Schizosaccharomyces pombe cut1 (Separin)

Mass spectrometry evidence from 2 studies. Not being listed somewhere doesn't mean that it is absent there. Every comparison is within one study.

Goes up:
* fission yeast p41-nmt1:slp1 cells grown in EMM | thiamine (4 h, slp1 repression) vs 0 h | 3.5x (n=4)

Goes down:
* Schizosaccharomyces pombe whole-cell lysates | phosphate-free medium for 8 h vs before starvation | 1.6x
* Schizosaccharomyces pombe whole-cell lysates | phosphate-free medium for 12 h vs before starvation | 1.8x
* Schizosaccharomyces pombe whole-cell lysates | phosphate-free medium for 24 h vs before starvation | 2.1x